CEP250 (Centrosome-associated protein CEP250), Homo sapiens

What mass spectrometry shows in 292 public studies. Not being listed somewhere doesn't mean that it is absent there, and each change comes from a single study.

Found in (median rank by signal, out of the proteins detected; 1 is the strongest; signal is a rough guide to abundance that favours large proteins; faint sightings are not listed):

oocytes; #340 of 1900 (1 study)
OVCAR-8 cells; #650 of 6000 (1 study)
LM2 cells; #780 of 7400 (1 study)
KBM-7 cells; #940 of 7500 (1 study)
menstrual blood-derived mesenchymal stem cells; #430 of 1300 (1 study)
EGI-1 cells; #930 of 5800 (1 study)
OCI-Ly1 cells; #1100 of 7900 (1 study)
hair shaft; #300 of 440 (1 study)
SNU-423 cells; #1300 of 6600 (1 study)
SU-DIPGXIII cells; #910 of 2600 (1 study)
NALM-6 cells; #1700 of 8100 (1 study)
D283 Med cells; #1900 of 9600 (1 study)
iPSC-derived neural cells; #1800 of 8300 (1 study)
iPSC-derived neuronal cells; #1700 of 7600 (1 study)
COR-L24 cells; #1800 of 8500 (1 study)
Hs 578T cells; #1500 of 5500 (1 study)
Caco-2 cells; #1500 of 6000 (2 studies, 1300 to 1800)
MO3.13 cells; #890 of 2000 (1 study)
RC-K8 cells; #1800 of 7800 (1 study)
Hep3B2.1-7 cells; #1700 of 6600 (1 study)
skeletal muscle fibers; #1200 of 2800 (2 studies, 1100 to 1200)
LM3 cells; #1600 of 5300 (1 study)
1321N1 cells; #2500 of 11000 (1 study)
hCMEC/D3 cells; #1400 of 3200 (1 study)
HEK293 Flp-In cells; #2200 of 8400 (1 study)
foreskin fibroblasts; #2100 of 7200 (1 study)
TIG-3 cells; #2000 of 6700 (1 study)
THP-1 macrophages; #1600 of 4000 (2 studies, 380 to 2900)
proximal tubular epithelial cells; #2100 of 6400 (1 study)
Burkitt lymphoma tumor; #1900 of 4900 (1 study)
germinal vesicle oocytes; #2100 of 6000 (1 study)
iPSC-derived microglia; #2200 of 6500 (1 study)
kidney tubular epithelial cells; #2600 of 9200 (1 study)
CD34+ hematopoietic stem/progenitor cells; #2300 of 7000 (1 study)
KYSE-270 cells; #2600 of 8300 (1 study)
lung tumor; #2400 of 6800 (2 studies, 1400 to 3400)
IMR-90 cells; #2600 of 8100 (1 study)
dental pulp stem cells; #1900 of 4400 (1 study)
MDA-MB-231 cells; #2300 of 6400 (13 studies, middle half 1600 to 3300)
HFFF-TERT fibroblasts (Homo sapiens with human cytomegalovirus); #2200 of 5800 (1 study)
bone marrow mesenchymal stromal cells; #2300 of 5800 (1 study)
embryoid bodies; #2500 of 7200 (1 study)
T-ALL cells; #2600 of 7500 (1 study)
K029A cells; #2400 of 6600 (1 study)
DLD-1 cells; #2900 of 8900 (3 studies, 2600 to 3600)
skin tumor; #2600 of 6500 (1 study)
CD3+ T cells; #1800 of 3100 (1 study)
cultured breast cell line; #2700 of 6900 (1 study)
GAMG cells; #2700 of 7000 (2 studies, 2400 to 3000)
2-cell embryo; #2600 of 6100 (1 study)
1BR3-hTERT cells; #2900 of 7400 (1 study)
BT-549 cells; #2800 of 7000 (3 studies, 1200 to 3900)
SCC61 cells; #1900 of 3300 (1 study)
RCC4 cells; #2700 of 6300 (1 study)
TEX cells; #2900 of 6800 (1 study)
THP-1 macrophages (Homo sapiens with Vaccinia virus); #3000 of 7200 (1 study)
MIA PaCa-2 cells; #2900 of 6800 (5 studies, 2600 to 5400)
mesangial cells; #2900 of 6800 (1 study)
A375 cells; #2800 of 6000 (7 studies, 2000 to 5200)
blastocyst; #2700 of 5800 (1 study)
T2 cells; #2400 of 4700 (1 study)
lymphoma cell lines; #3400 of 9100 (1 study)
HEK293T cells; #2900 of 6700 (16 studies, middle half 2300 to 4100)
NB1 cells; #3300 of 8300 (2 studies, 2500 to 4000)
SW1990 cells; #3000 of 7000 (1 study)
HFFF-TERT fibroblasts; #3000 of 6900 (2 studies, 2600 to 3400)
Merkel cell carcinoma xenograft tumor (Homo sapiens with Mus musculus); #3700 of 11000 (1 study)
mesenchymal stem cells; #3000 of 6900 (2 studies, 2900 to 3100)
BT-20 cells; #3300 of 8100 (1 study)
LS180 cells; #3800 of 11000 (1 study)
MFM223 and MDA-MB-231 cells; #3100 of 6900 (1 study)
ARPE-19 cells; #3400 of 8300 (1 study)
peripheral blood mononuclear cells; #2900 of 5900 (3 studies, 2400 to 2900)
HFFF-TERT fibroblasts (Homo sapiens with Vaccinia virus); #3100 of 6900 (2 studies, 2600 to 3600)
lentoid bodies; #3500 of 8700 (1 study)
T cells; #2300 of 3700 (1 study)
adrenal gland; #3000 of 6300 (1 study)
GP2d cells; #3100 of 6700 (1 study)
22Rv1 cells; #3300 of 7300 (1 study)
PEO1 cells; #3100 of 6300 (1 study)
RKO cells; #3300 of 7100 (4 studies, 2700 to 3600)
HT-1080 cells; #3600 of 8500 (2 studies, 2800 to 4400)
SCaBER cells; #2900 of 5400 (1 study)
Ewing sarcoma cells; #3400 of 7300 (1 study)
liver; #2700 of 4700 (2 studies, 2400 to 3000)
cancer cell lines; #3300 of 6900 (2 studies, 3200 to 3400)
cerebral organoids; #3000 of 5600 (2 studies, 2100 to 3800)
SK-MEL-28 cells; #4100 of 11000 (1 study)
renal proximal tubular epithelial cells (Homo sapiens with BK polyomavirus); #3500 of 7500 (1 study)
hTERT RPE-1 cells; #3600 of 7800 (2 studies, 2400 to 4700)
renal proximal tubular epithelial cells; #3500 of 7500 (1 study)
HCT116 cells; #3400 of 6700 (6 studies, 2500 to 4100)
SEM cells; #3700 of 8100 (1 study)
OECM-1 cells; #3400 of 6700 (1 study)
T47D cells; #3200 of 5800 (2 studies, 2800 to 3600)
MCF10A cells; #3600 of 7400 (3 studies, 2200 to 4600)
MOLT-4 cells; #3100 of 5600 (2 studies, 2600 to 3700)
AML cells; #3300 of 6000 (3 studies, 3100 to 3600)
Ramos cells; #3500 of 6700 (2 studies, 3200 to 3800)
GSC456 glioblastoma stem cells; #3600 of 7000 (1 study)
T-REx-293 cells; #4100 of 8900 (1 study)
SH-SY5Y cells; #4200 of 9400 (5 studies, 2700 to 4900)
MV4-11 cells; #4000 of 8400 (2 studies, 3500 to 4400)
HEK293T cells (Homo sapiens with Severe acute respiratory syndrome coronavirus 2); #3200 of 5200 (1 study)
brain organoids (Homo sapiens with Oropouche virus); #3200 of 5200 (1 study)
WaGa cells (Homo sapiens with Merkel cell polyomavirus); #2800 of 4200 (1 study)
blood neutrophils; #3100 of 5000 (1 study)
Jurkat cells; #3800 of 7500 (7 studies, 670 to 5600)
naive T cells; #3200 of 5400 (1 study)
HAP1 cells; #3900 of 7900 (4 studies, 3300 to 5800)
BLM cells; #3900 of 7700 (1 study)
U2OS cells; #4000 of 8300 (4 studies, 3600 to 5100)
CD4+ T cells; #3900 of 7700 (2 studies, 3400 to 4400)
NCI-H2030 cells; #3600 of 6500 (2 studies, 2000 to 5200)
HFFF-TERT fibroblasts (Homo sapiens with Human betaherpesvirus 5); #3800 of 7000 (2 studies, 3500 to 4000)
HL-60 cells; #3400 of 5600 (2 studies, 2700 to 4100)
143B cells; #3100 of 4500 (1 study)
LS1034 cells; #4000 of 7900 (1 study)
U-87 MG cells; #4000 of 7900 (2 studies, 3100 to 5000)
HaCaT cells; #4200 of 8400 (3 studies, 3600 to 4900)
cultured cancer cells; #4200 of 8300 (1 study)
SK-MEL-239 cells; #3100 of 4700 (1 study)
CD8+ CAR-T cells; #3700 of 6400 (1 study)
JJN-3 cells; #4200 of 8400 (1 study)
memory T cells; #3400 of 5500 (1 study)
U1 cells (Homo sapiens with Human immunodeficiency virus 1); #3700 of 6400 (1 study)
HCCLM3 cells; #3600 of 5800 (1 study)
SW480 cells; #4300 of 8500 (2 studies, 3600 to 5000)
HMC3 cells; #4200 of 8100 (2 studies, 4000 to 4400)
SU.86.86 cells; #4200 of 7900 (1 study)
PC-3 cells; #4100 of 7600 (3 studies, 3000 to 6200)
HT-29 cells; #4300 of 8300 (2 studies, 4200 to 4400)
HEK293 cells; #4000 of 7100 (8 studies, middle half 3800 to 4500)
HUVEC-CS cells; #3700 of 5900 (1 study)
NCI-H929 cells; #4400 of 8500 (1 study)
Huh7 cells; #4900 of 10000 (2 studies, 4200 to 5500)
CD4+CCR6- T cells; #3400 of 5000 (1 study)
UT-7 cells; #3700 of 5900 (1 study)
MCF7 cells; #4000 of 6900 (7 studies, 810 to 5300)
pericytes; #3900 of 6500 (1 study)
KM12L4a cells; #3700 of 5600 (1 study)
HepG2 cells; #4400 of 8000 (6 studies, 3100 to 5600)
ovarian clear cell carcinoma cells; #3900 of 6100 (1 study)
HaCaT cells (Homo sapiens with Human alphaherpesvirus 1); #3800 of 5800 (1 study)
pleura; #3700 of 5500 (1 study)
pericytes (Homo sapiens with Human immunodeficiency virus 1 with Severe acute respiratory syndrome coronavirus 2); #4000 of 6500 (1 study)
U937 cells; #4000 of 6400 (3 studies, 2300 to 4300)
iPSC-derived retinal pigment epithelium; #4400 of 7600 (1 study)
luminal progenitor cells; #3800 of 5800 (1 study)
synovial membrane; #4200 of 7000 (1 study)
THP-1 cells; #4000 of 6200 (4 studies, 3000 to 4600)
PSN1 cells; #4700 of 8900 (1 study)
TT cells; #4500 of 8100 (1 study)
PANC-1 cells; #4600 of 8500 (2 studies, 4200 to 5100)
medulloblastoma; #4300 of 7200 (1 study)
A549 cells (Homo sapiens with Influenza A virus); #4700 of 8600 (3 studies, 3300 to 5400)
retinal pigment epithelium; #4300 of 7100 (1 study)
MAST109 cells; #4800 of 8700 (1 study)
MDA-MB-231-LM2 cells; #3800 of 5600 (1 study)
iPSC-derived macrophages; #4900 of 9100 (1 study)
prostate cancer cells; #4700 of 8400 (2 studies, 2800 to 6600)
A549 cells; #4700 of 8200 (6 studies, 2900 to 4800)
iPSC-derived midbrain progenitor cells; #4200 of 6700 (1 study)
MDA-MB-468 cells; #4800 of 8800 (2 studies, 4500 to 5200)
MD55A3 cells; #4500 of 7700 (1 study)
pericytes (Homo sapiens with Severe acute respiratory syndrome coronavirus 2); #4200 of 6500 (1 study)
valve interstitial cells; #4500 of 7600 (1 study)
embryonic stem cells; #5000 of 9300 (2 studies)
peripheral blood leukemia cells; #3900 of 5600 (1 study)
melanoma; #4500 of 7300 (1 study)
MM6 cells; #4100 of 5900 (1 study)
EBC-1 cells; #4400 of 7100 (1 study)
cancer-associated fibroblasts; #4300 of 6700 (2 studies, 3800 to 4900)
articular chondrocytes; #4500 of 7200 (1 study)
HFFF2 cells; #4400 of 6700 (1 study)
HPAC cells; #4200 of 6100 (1 study)
OCI-AML3 cells; #4200 of 6000 (1 study)
SNU-C5 cells (Homo sapiens with Escherichia coli); #5200 of 9100 (1 study)
NCI-H1975 cells; #4800 of 7900 (1 study)
iPSC-derived cardiomyocytes; #5000 of 8500 (2 studies, 3600 to 6400)
SK-MEL-147 cells; #4900 of 8000 (1 study)
SNU-C5 cells; #4900 of 8000 (1 study)
MEL202 R625G-DEG cells; #4900 of 7900 (1 study)
KM12 cells; #4500 of 6700 (1 study)
N/TERT-1 keratinocytes; #4600 of 6900 (1 study)
SW620 cells; #4900 of 7900 (1 study)
pancreatic neuroendocrine neoplasm; #4700 of 7000 (1 study)
induced pluripotent stem cells; #5100 of 8000 (3 studies, 3100 to 5300)
KCNR cells; #5300 of 8700 (1 study)
SUM159PT cells; #4900 of 7200 (1 study)
Flp-In 293 cells; #5100 of 7700 (1 study)
Flp-In T-REx 293 cells; #5300 of 8300 (1 study)
prefrontal cortex; #5600 of 8500 (1 study)
Mast97 cells; #5600 of 8700 (1 study)
HMy2.C1R cells; #5300 of 7700 (1 study)
SK-MEL-2 cells; #5600 of 8000 (1 study)
OPM-2 cells; #5600 of 8100 (1 study)
NCI-H660 cells; #6100 of 9500 (1 study)

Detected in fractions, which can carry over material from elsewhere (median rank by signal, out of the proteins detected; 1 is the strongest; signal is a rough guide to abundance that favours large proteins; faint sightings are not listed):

KE-37 cells, centrosomes; #7 of 3000 (1 study)
HEK293T cells, SDS-insoluble fraction; #65 of 280 (1 study)
U2OS cells, SDS-insoluble fraction; #160 of 1000 (1 study)
MDA-MB-231 cells, mitochondria; #310 of 2100 (1 study)
T47D cells, mitochondria; #440 of 2100 (1 study)
MCF-12F cells, mitochondria; #510 of 2100 (1 study)
RPE1 cells, chromatin; #1100 of 4600 (1 study)

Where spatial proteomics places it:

cytosol, including cytoskeleton; HCC827 cells, NCI-H322 cells
centrosome; HEK293 cells

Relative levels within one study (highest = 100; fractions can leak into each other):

pleura cancer cell lines 100, haematopoietic and lymphoid cancer cell lines 75, thyroid cancer cells 66, bone cancer cell lines 61, down to pancreas cancer cell lines 43
foreskin fibroblasts 100, embryoid bodies 71, induced pluripotent stem cells 55
COR-L24 cells 100, KYSE-270 cells 53, SU.86.86 cells 17, TT cells 12
RPE1 cells 100, U2OS cells 90, HEK293T cells 84, HCT116 cells 53
BLM cells 100, NCI-H1975 cells 61, SK-MEL-147 cells 56, Jurkat cells 54, down to LPS141 cells 19
MIA PaCa-2 cells 100, SW1990 cells 84, HPAC cells 35, PANC-1 cells 28, down to AsPC-1 cells 10

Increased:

orthochromatic stage vs polychromatophilic stage — FACS-sorted erythroid cells from in vitro differentiation of human CD34+ hematopoietic stem and progenitor cells — 1.8× (n=4)
MG132 (from 2 h after infection) vs no MG132, in vaccinia virus infection at 12 h — human HFFF-TERT fibroblasts — 1.4× (n=3)
day 4 vs day 0 of neuronal differentiation — H9 human embryonic stem cells differentiating into induced neurons by NGN2 induction — 1.4× (n=2)
day 6 vs day 0 of neuronal differentiation — H9 human embryonic stem cells differentiating into induced neurons by NGN2 induction — 1.9× (n=2)
day 8 vs day 0 of neuronal differentiation — H9 human embryonic stem cells differentiating into induced neurons by NGN2 induction — 1.8× (n=2)
day 10 vs day 0 of neuronal differentiation — H9 human embryonic stem cells differentiating into induced neurons by NGN2 induction — 1.9× (n=2)
day 12 vs day 0 of neuronal differentiation — H9 human embryonic stem cells differentiating into induced neurons by NGN2 induction — 2× (n=2)
day 14 of neuronal induction vs undifferentiated iPSCs — human iPSC-derived cells carrying doxycycline-inducible NGN2, cultured feeder-free — 2.8× (n=3)
day 7 of neuronal differentiation vs undifferentiated iPSCs — human KOLF2.1J iPSCs differentiated into neurons in culture — 2.1× (n=5)
day 14 of neuronal differentiation vs undifferentiated iPSCs — human KOLF2.1J iPSCs differentiated into neurons in culture — 1.8× (n=5)
large cell neuroendocrine carcinoma vs adenocarcinoma — early-stage non-small cell lung cancer tumours — 1.4× (n=10)
PLXNB2 siRNA knockdown vs control siRNA, both as clusters — human MDA-MB-231 breast cancer cells — 1.7× (n=3)
radioresistant vs parental (radiosensitive) — human MDA-MB-231 triple-negative breast cancer cells — 1.5× (n=3)
day 59 duct-like organoids vs day 13 pancreatic progenitors — pancreatic cells differentiated in vitro from human embryonic stem cell line HUES8 — 13× (n=3)
PC3 prostate cancer cells vs benign RWPE-1 cells, both in MEM — human PC3 prostate cancer cells vs human RWPE-1 benign prostate epithelial cells — 1.5× (n=3)
vemurafenib-resistant vs vemurafenib-sensitive parental cells — human RKO colon carcinoma cells — 4.8× (n=7)
retinoic acid in 10% FBS for 6 days vs undifferentiated — human SH-SY5Y neuroblastoma cells — 1.9× (n=3)
TA shRNA knockdown vs no knockdown, both with doxycycline for 9 days — human WaGa Merkel cell carcinoma cells — 1.6× (n=3)

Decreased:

22Rv1 prostate cancer cells vs benign RWPE-1 cells, both in MEM — human 22Rv1 prostate cancer cells vs human RWPE-1 benign prostate epithelial cells — 1.8× (n=3)
EBV infection (2 days) vs uninfected — primary B cells isolated from human peripheral blood and cultured — 1.5× (n=3)
EBV infection (4 days) vs uninfected — primary B cells isolated from human peripheral blood and cultured — 1.8× (n=3)
EBV infection (7 days) vs uninfected — primary B cells isolated from human peripheral blood and cultured — 1.8× (n=3)
EBV infection (14 days) vs uninfected — primary B cells isolated from human peripheral blood and cultured — 2.1× (n=3)
EBV infection (28 days) vs uninfected — primary B cells isolated from human peripheral blood and cultured — 1.9× (n=3)
prototypic OROV BeAn infection vs mock — brain organoids derived from human induced pluripotent stem cells — 2.3× (n=3)
novel reassortant OROV infection vs mock — brain organoids derived from human induced pluripotent stem cells — quantified only in Mock (n=3)
BT-549 triple-negative breast cancer cells vs non-tumorigenic MCF-10A cells — human BT-549 breast cancer cells vs human MCF-10A breast epithelial cells — 4.5× (n=9)
5 µM FRB44 vs untreated — patient-derived GNS166 glioma stem cells cultured as adherent neural stem cell cultures — 1.8× (n=4)
5 µM FRB56 vs untreated — patient-derived GNS166 glioma stem cells cultured as adherent neural stem cell cultures — 1.6× (n=4)
HBO1 overexpression vs empty vector — human HEK293T cells — quantified only in vector control (n=3)
MG132 vs DMSO in cysteine-free medium — human HEK293T cells — 1.6× (n=4)
vaccinia virus 18 h vs 18 h mock — human HFFF-TERT fibroblasts — 1.4× (n=3)
MVA infection (12 h) vs mock-infected — human HFFF-TERT telomerase-immortalised foreskin fibroblasts — 1.4× (n=2)
MVA infection with cytosine arabinoside (18 h) vs mock-infected — human HFFF-TERT telomerase-immortalised foreskin fibroblasts — 1.4× (n=2)
Ngn2-induced neurons (18 days) vs hiPSCs — human hiPSC-derived Ngn2-induced neurons vs human hiPSCs — 4× (n=2)
iPSC 201B7 vs parental dermal fibroblasts — human induced pluripotent stem cells 201B7 vs human dermal fibroblasts HDF1388 in culture — 2.6× (n=3)
day 4 of differentiation vs day 0 iPSCs — human Ff-I01 iPSCs differentiated into hepatocyte-like cells in 2D culture — 1.8× (n=2)
differentiation day 4 (96 h) vs proliferating myoblasts (day -1) — immortalized human KM155C25 skeletal muscle satellite cells — 1.4× (n=3)
LNCaP prostate cancer cells vs benign RWPE-1 cells, both in MEM — human LNCaP prostate cancer cells vs human RWPE-1 benign prostate epithelial cells — 1.6× (n=3)
TGF-β1 (10 days) vs untreated — human MCF10A cells — 1.4× (n=2)
BMH-21 (18 h) vs untreated — human MDA-MB-231 breast cancer cells — 1.5× (n=5)
doxycycline-induced CTTN knockdown vs uninduced — Mel-167 circulating melanoma tumor cell line with doxycycline-inducible CTTN shRNA — 1.6× (n=3)
DNMT3L knockout vs wild type — chromatin-enriched fraction of human H9 naive pluripotent stem cells — 2.1× (n=3)
IFN-γ (48 h) vs no IFN-γ, both with PTP4A1 siRNA — human NCI-H1944 lung adenocarcinoma cells — 1.4× (n=3)
in vivo matured MII vs germinal vesicle stage — human oocytes — 5.3× (n=12)
compound T (48 h) vs DMSO — human PC3 cells — 1.6× (n=3)
6 h recovery vs no recovery after 1.75 mM formaldehyde, wild type — DNA-cross-linked proteins purified (PxP) from human RPE1 cells — 1.9× (n=3)
1 nM R1881 for 28 h vs DMSO — human VCaP prostate cancer cells after 2 days in hormone-deprived medium — 1.7× (n=3)

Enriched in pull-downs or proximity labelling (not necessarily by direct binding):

APEX2-ULK1 vs APEX2 alone, both with non-targeting siRNA — APEX2 proximity-labelling streptavidin pull-downs from human HEK293 Flp-In T-REx cells — quantified only in APEX2-ULK1, control siRNA (n=3)
GFP-SPP anti-GFP pull-down vs GFP alone anti-GFP pull-down — immunoprecipitates from human HEK293T cells — quantified only in anti-GFP, GFP-SPP (n=3)
CDK5RAP2 pull-down vs no-antibody control — centrosome-bait immunoprecipitates from iPSC-derived human neurons (day 40) — quantified only in CDK5RAP2 (n=4)
EV RNA-tagged pull-down vs control, 3 h co-incubation — RNA-binding protein pull-downs from human Jurkat T cells co-incubated with EVs from RBE cells — quantified only in EV RNA 3 h (n=3)
EV RNA-tagged pull-down vs control, 5 h co-incubation — RNA-binding protein pull-downs from human Jurkat T cells co-incubated with EVs from RBE cells — quantified only in EV RNA 5 h (n=3)
MFN2 pull-down vs IgG control pull-down, in wild-type cells — anti-MFN2 immunoprecipitations from human MShef11 embryonic stem cells vs anti-IgG control immunoprecipitations from human MShef11 embryonic stem cells — 2.8× (n=3)
EVI1 IP vs IgG IP, in 4x PLASS control cells — anti-EVI1 immunoprecipitates from nuclear lysates of human MUTZ3 cells vs IgG control immunoprecipitates from nuclear lysates of human MUTZ3 cells — quantified only in EVI1 IP PLASS (n=3)
miniTurbo-mCherry-p62 proximity labelling vs mCherry-p62 without miniTurbo — streptavidin pull-downs of biotinylated proteins from human RPE1 cells stably expressing mCherry-p62 — 2.1× (n=4)

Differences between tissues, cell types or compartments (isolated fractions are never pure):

membrane/organelle fraction vs cytosol, resting cells — Homo sapiens CD4+ T cells — 2× lower (n=3)
fibroblasts vs iPSCs — Homo sapiens — 1.8× higher (n=3)
foreskin fibroblasts vs H9 embryonic stem cells — Homo sapiens — 1.4× higher (n=3)
foreskin fibroblasts vs HS980 embryonic stem cells — Homo sapiens — 1.5× higher (n=3)
HLE cells vs PH5CH hepatocytes — Homo sapiens — 1.9× higher (n=3)
skull vs pelvis — Homo sapiens — 12× higher (n=15)
skull vs vertebra — Homo sapiens — 9.9× higher (n=15)

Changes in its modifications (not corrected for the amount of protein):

S1295 phosphorylation (Q9BV73): USP7 inhibitor (2 h) vs untreated — human retinal pigment epithelial cells — 1.7× higher (n=3)
S1295 phosphorylation (Q9BV73): USP7 inhibitor (4 h) vs untreated — human retinal pigment epithelial cells — 2× higher (n=2)
S1295 phosphorylation (Q9BV73): okadaic acid vs untreated — human retinal pigment epithelial cells — 2.3× higher (n=3)
S1927 phosphorylation (Q9BV73): 10% serum (10 min) vs untreated — human DLD-1 cells — 18× lower (n=4)
S2229 phosphorylation (Q9BV73): cisplatin for 24 h vs untreated, V5-CT45 cells — human OVCAR5 ovarian cancer cells — 2.3× lower (n=4)
S2229 phosphorylation (Q9BV73): okadaic acid vs untreated — human retinal pigment epithelial cells — 1.7× higher (n=3)
S2322 phosphorylation (Q9BV73): 30 min anti-IgM stimulation vs unstimulated, both with DMSO solvent — human BL-2 Burkitt lymphoma cells — 1.6× lower (n=2)
S2322 phosphorylation (Q9BV73): 10% serum (10 min) vs untreated — human BT-474 cells — 2.4× lower (n=4)
S2322 phosphorylation (Q9BV73): 10% serum (10 min) vs untreated — human DLD-1 cells — 2.2× lower (n=4)
S2322 phosphorylation (Q9BV73): 10% serum (10 min) vs untreated — human ML-1 cells — 1.6× lower (n=4)
S2322 phosphorylation (Q9BV73): vvDD-IL2 vaccinia virus infection vs mock — human PANC-1 pancreatic carcinoma cells — 1.4× lower (n=4)
S2322 phosphorylation (Q9BV73): okadaic acid vs untreated — human retinal pigment epithelial cells — 1.9× higher (n=3)
S2332 phosphorylation (Q9BV73): MRTX1257 (24 h) vs DMSO — human MIA PaCa-2 pancreatic cancer cells — 1.4× lower (n=4)
S2332 phosphorylation (Q9BV73): 8 days vs 0 min of differentiation — human pluripotent stem cells differentiating into cerebral organoids — 1.4× higher (n=4)
S2424 phosphorylation (Q9BV73): 10% serum (10 min) vs untreated — human cardiac myocytes (HCM) in culture — 18× higher (n=4)
S2424 phosphorylation (Q9BV73): 10% serum (10 min) vs untreated — human DLD-1 cells — 7.9× higher (n=4)
S5 phosphorylation (Q9BV73): 30 min anti-IgM stimulation vs unstimulated, both with DMSO solvent — human BL-2 Burkitt lymphoma cells — 2.4× higher (n=2)